**CCR4-NOT transcription complex subunit 7 (Cnot7), Mus musculus**

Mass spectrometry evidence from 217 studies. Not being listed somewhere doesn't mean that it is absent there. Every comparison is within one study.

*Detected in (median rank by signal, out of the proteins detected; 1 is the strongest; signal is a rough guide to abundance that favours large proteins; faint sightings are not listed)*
* oocytes and preimplantation embryos — rank 740 of 2600 (1 study)
* iKras PDAC cells — rank 1000 of 5100 (1 study)
* morula — rank 1200 of 3300 (1 study)
* spinal cord stem cell cultures — rank 1800 of 7700 (1 study)
* 2-cell embryo — rank 940 of 1800 (2 studies, 930 to 950)
* 1-cell embryo — rank 1000 of 2000 (2 studies, 880 to 1200)
* neuroblastoma tumor — rank 2100 of 8200 (2 studies, 1600 to 2600)
* metaphase II oocytes — rank 960 of 1600 (1 study)
* MII oocytes — rank 1800 of 5200 (3 studies, 1300 to 2700)
* muscle stem cells — rank 2100 of 6900 (1 study)
* 4-cell embryo — rank 1200 of 2000 (1 study)
* E0771 cells — rank 2100 of 6000 (1 study)
* cancer-associated fibroblasts — rank 2000 of 5500 (1 study)
* Th2 cells — rank 2400 of 7200 (1 study)
* pancreatic cancer cells — rank 2500 of 7100 (1 study)
* C2C12 cells — rank 2600 of 7200 (1 study)
* Neuro-2a cells — rank 2600 of 7200 (2 studies, 2100 to 3100)
* late 1-cell embryo — rank 2300 of 5200 (2 studies, 1600 to 2900)
* cortical cultures (Mus musculus with Human alphaherpesvirus 1) — rank 2000 of 4100 (1 study)
* activated splenocytes — rank 2300 of 5000 (1 study)
* embryonic cerebral cortex — rank 2600 of 6200 (2 studies, 2200 to 2900)
* round spermatids — rank 2700 of 6100 (2 studies, 2300 to 3000)
* activated CD4+ T cells — rank 2300 of 4600 (2 studies, 2300 to 2400)
* pancreatic epithelial cells — rank 2500 of 5400 (1 study)
* reticulocytes — rank 1800 of 2700 (1 study)
* bone marrow neutrophils — rank 2300 of 4200 (1 study)
* cortical cultures — rank 2300 of 4200 (1 study)
* oocytes — rank 2200 of 3700 (1 study)
* pancreatic islets — rank 3300 of 8400 (3 studies, 3200 to 3700)
* Hepa 1-6 cells — rank 2800 of 6100 (2 studies, 2000 to 3600)
* pancreatic cancer organoids — rank 2600 of 5100 (1 study)
* neural progenitor cells — rank 2900 of 6300 (1 study)
* granulosa cells — rank 2100 of 3200 (1 study)
* spermatocytes — rank 3100 of 7000 (1 study)
* spinal cord macrophages — rank 3400 of 8400 (1 study)
* spermatogonia — rank 3200 of 7300 (1 study)
* LM3 cells — rank 2900 of 5800 (1 study)
* anterior presomitic mesoderm — rank 3300 of 7500 (1 study)
* retinal progenitor cells — rank 2700 of 4700 (1 study)
* pericytes — rank 2800 of 5000 (1 study)
* embryonic stem cells — rank 3300 of 6800 (9 studies, middle half 3000 to 4600)
* cardiac outflow tract — rank 3100 of 6200 (1 study)
* hepatoma cells — rank 3700 of 8600 (1 study)
* CD8+ T cells — rank 3300 of 6800 (8 studies, middle half 3100 to 3600)
* lung neutrophils — rank 2600 of 4200 (1 study)
* KPK cells — rank 2400 of 3700 (1 study)
* KP-1 cells — rank 2400 of 3600 (1 study)
* CLU177 cells — rank 2600 of 4100 (1 study)
* colon epithelial cells — rank 2800 of 4700 (1 study)
* small intestine — rank 3400 of 6900 (1 study)
* C2C12 myotubes — rank 3000 of 5300 (2 studies, 1600 to 4300)
* lung fibroblasts — rank 3500 of 7100 (1 study)
* kidney — rank 3400 of 6700 (7 studies, 2900 to 4300)
* Hoxb8-derived neutrophils — rank 2600 of 3900 (1 study)
* neocortex — rank 3000 of 5100 (1 study)
* posterior presomitic mesoderm — rank 3600 of 7400 (1 study)
* hematopoietic progenitor cells — rank 3400 of 6600 (1 study)
* podocytes — rank 3600 of 7400 (1 study)
* somites — rank 3700 of 7500 (1 study)
* MutuDC cells — rank 3500 of 6400 (1 study)
* γδT17 cells — rank 3400 of 6100 (1 study)
* retina — rank 3400 of 6100 (5 studies, 2800 to 4300)
* thymus — rank 3900 of 7900 (2 studies, 3200 to 4600)
* testis — rank 3800 of 7200 (5 studies, 2800 to 4200)
* BV-2 cells — rank 3500 of 6200 (3 studies, 2800 to 4600)
* cortical neurons (Mus musculus with West Nile virus) — rank 3100 of 4800 (1 study)
* B cells — rank 3500 of 6000 (1 study)
* midbrain — rank 3200 of 5100 (1 study)
* activated B cells — rank 4000 of 7800 (2 studies, 3300 to 4700)
* forebrain excitatory neurons — rank 3100 of 4700 (1 study)
* peritoneal macrophages — rank 3800 of 6800 (1 study)
* Ba/F3 cells — rank 3300 of 5300 (2 studies)
* astrocytes — rank 3700 of 6400 (2 studies, 3500 to 3900)
* primary neurons — rank 4400 of 9200 (1 study)
* Hoxb8 progenitor cells — rank 3200 of 4800 (1 study)
* cerebral cortex — rank 4000 of 7200 (3 studies, 3900 to 4100)
* blood progenitor cells — rank 4300 of 8300 (1 study)
* brain — rank 3800 of 6300 (14 studies, middle half 2700 to 4000)
* RAW264.7 cells — rank 3300 of 4900 (1 study)
* nucleus accumbens — rank 3500 of 5400 (1 study)
* pancreas — rank 4100 of 7400 (2 studies, 4000 to 4200)
* immortalized bone marrow-derived macrophages — rank 3500 of 5400 (2 studies, 2700 to 4300)
* hippocampus — rank 4100 of 7300 (7 studies, 3600 to 5600)
* hippocampal neurons — rank 4100 of 7300 (2 studies, 3900 to 4400)
* cerebellum — rank 4000 of 6900 (3 studies, 3800 to 4100)
* lung — rank 4400 of 8200 (6 studies, 3300 to 6600)
* IMG microglial cells — rank 4300 of 7700 (2 studies, 3800 to 4800)
* microglia — rank 4000 of 6700 (6 studies, 1000 to 6000)
* forearm bone — rank 3900 of 6400 (1 study)
* LLC cells — rank 3700 of 5500 (1 study)
* spleen B cells — rank 3700 of 5300 (1 study)
* cytotoxic T cells — rank 4100 of 6700 (4 studies, 3900 to 4200)
* spleen — rank 4600 of 8300 (5 studies, 4100 to 5600)
* glomeruli — rank 5000 of 9700 (1 study)
* embryo head — rank 4400 of 7400 (1 study)
* brain endothelial cells — rank 4300 of 7200 (1 study)
* B16 cells — rank 3800 of 5600 (1 study)
* bone marrow-derived macrophages — rank 4100 of 6400 (2 studies, 4000 to 4100)
* embryonic fibroblasts — rank 4200 of 6800 (13 studies, middle half 3400 to 4500)
* CGR8 cells — rank 4000 of 6000 (1 study)
* ML-1 cells — rank 4300 of 7000 (1 study)
* mammary xenograft tumor (Homo sapiens with Mus musculus) — rank 4700 of 8100 (1 study)
* MIN6 cells — rank 4700 of 8300 (1 study)
* liver — rank 4400 of 7300 (13 studies, middle half 3800 to 4900)
* prefrontal cortex — rank 4100 of 6200 (1 study)
* femur — rank 4200 of 6200 (1 study)
* cortical neurons — rank 4400 of 6900 (3 studies, 2600 to 5200)
* pluripotent stem cells — rank 4500 of 7000 (1 study)
* T cells — rank 4400 of 6800 (2 studies, 4000 to 4800)
* large intestine — rank 4600 of 7300 (1 study)
* colon — rank 5100 of 8800 (3 studies, 5000 to 5400)
* ovary — rank 4800 of 7900 (1 study)
* CD4+ T cells — rank 4600 of 7100 (5 studies, 3100 to 4700)
* striatum — rank 4700 of 7200 (4 studies, 3200 to 6000)
* subcutaneous white adipose tissue — rank 4600 of 6900 (2 studies, 3700 to 5400)
* bone marrow — rank 4900 of 7600 (2 studies, 4200 to 5500)
* B16-F10 cells — rank 4900 of 7400 (1 study)
* dorsal root ganglion — rank 5400 of 8800 (2 studies, 4800 to 6000)
* intestinal epithelial cells — rank 4900 of 7300 (1 study)
* kidney glomerulus — rank 5400 of 8800 (1 study)
* stomach — rank 5300 of 8000 (2 studies, 5300 to 5400)
* fibroblasts — rank 5400 of 7900 (1 study)

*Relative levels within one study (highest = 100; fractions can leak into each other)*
* fractions of 4T1 cells: 2800 g pellet 100, large extracellular vesicles 97, small extracellular vesicles 92, blebbisomes 43

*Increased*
* leukemia with heterozygous mutant IL7R vs control pro/pre-B cells, in sorted CD45-intermediate B220-intermediate IgM-negative pro- and pre-B cell precursors from bone marrow of mice: 1.5× (n=3)
* high-fat diet-induced obesity vs chow-fed control, in inguinal white adipose tissue of adult male C57BL/6J mice: 1.6× (n=5)
* poly(I:C) (10 µg/ml, 24 h) vs untrained, in macrophages differentiated in culture from mouse Hoxb8 progenitors with M-CSF: 2.6× (n=4)
* Ube2h conditional knockout (Vav1-Cre) vs wild type, in sorted blood reticulocytes of mice: 1.6× (n=3)
* Maea conditional knockout (Vav1-Cre) vs wild type, in sorted blood reticulocytes of mice: 1.7× (n=2)

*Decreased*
* CD3/CD28 stimulation for 48 h vs not stimulated, Foxk1 knockout, in CD8+ T cells from wild-type mice: 1.6× (n=4)
* serum/LIF steady state vs 2iL ground state, in mouse E14Tg2a embryonic stem cells: 1.8× (n=3)
* 2iL to serum/LIF for 3 days vs 2iL, in mouse E14Tg2a embryonic stem cells: 1.6× (n=3)
* Slc33a1 knockout with empty vector vs Slc33a1 cDNA add-back, in Slc33a1 knockout KPK mouse lung cancer cells: 1.4× (n=3)
* E17 vs E15.5, in polysome fraction from neocortex of CD-1 mice: 1.6× (n=3)

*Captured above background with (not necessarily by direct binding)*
* wild-type SFPQ pull-down vs empty vector, in co-immunoprecipitations from mouse N2A cells expressing HA-tagged human SFPQ variants or empty vector: 2.3× (n=4)
* altSFPQ pull-down vs empty vector, in co-immunoprecipitations from mouse N2A cells expressing HA-tagged human SFPQ variants or empty vector: 2.2× (n=4)
* NLS-truncated SFPQ pull-down vs empty vector, in co-immunoprecipitations from mouse N2A cells expressing HA-tagged human SFPQ variants or empty vector: 2.2× (n=4)
* TurboID-TTP pull-down vs TurboID alone, both after LPS for 4 h, in streptavidin pull-downs of biotinylated proteins from mouse RAW264.7 macrophage cells expressing TurboID: 25× (n=3)
* TurboID-TTP pull-down vs TurboID alone, both after epoxomicin for 4 h, in streptavidin pull-downs of biotinylated proteins from mouse RAW264.7 macrophage cells expressing TurboID: 14× (n=3)

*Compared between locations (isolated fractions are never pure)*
* nucleus vs cytosol, in mouse neural stem cells: 1.8× lower (n=4)